# G6PD Glucose-6-phosphate 1-dehydrogenase in Bos taurus

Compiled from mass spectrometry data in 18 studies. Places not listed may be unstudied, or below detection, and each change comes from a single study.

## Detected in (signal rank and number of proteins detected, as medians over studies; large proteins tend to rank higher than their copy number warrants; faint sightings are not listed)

  testis	rank 160 of 4400 (1 study)
  granulosa cells	rank 230 of 4100 (1 study)
  rumen epithelium	rank 270 of 3000 (1 study)
  MDBK cells	rank 310 of 3100 (1 study)
  corpus luteum	rank 250 of 1700 (1 study)
  MDBK cells (Bos taurus with Caprine alphaherpesvirus 1)	rank 370 of 3100 (1 study)
  arcuate nucleus	rank 480 of 4300 (1 study)
  endometrial epithelial cells	rank 300 of 1700 (1 study)
  submandibular gland	rank 420 of 3100 (1 study)
  kidney	rank 620 of 5200 (1 study)
  oocytes	rank 270 of 700 (2 studies, 170 to 360)
  anterior pituitary	rank 620 of 3800 (1 study)
  cumulus cells	rank 560 of 2100 (1 study)
  blastocyst	rank 800 of 2300 (1 study)
  embryo	rank 990 of 1700 (1 study)
  myoblasts	rank 1700 of 4800 (1 study)

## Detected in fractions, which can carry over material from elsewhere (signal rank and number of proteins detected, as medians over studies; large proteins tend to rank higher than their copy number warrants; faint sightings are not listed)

  oviduct, decellularized extracellular matrix	rank 210 of 2500 (1 study)
  ovarian medulla, decellularized extracellular matrix	rank 260 of 2200 (1 study)
  ovarian cortex, decellularized extracellular matrix	rank 240 of 1900 (1 study)
  endometrium, decellularized extracellular matrix	rank 340 of 1900 (1 study)
  uterine fluid, extracellular vesicles	rank 420 of 2100 (1 study)

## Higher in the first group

  corpus luteum of German Fleckvieh dairy cows | estrous cycle day 8-12 vs day 5-7 | 2.1x (n=8)

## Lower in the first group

  corpus luteum of German Fleckvieh dairy cows | estrous cycle day >18 vs day 13-17 (regression) | 2.2x (n=8)

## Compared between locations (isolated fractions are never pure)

  Bos taurus decellularized extracellular matrix | endometrium vs oviduct | 1.8x lower (n=10)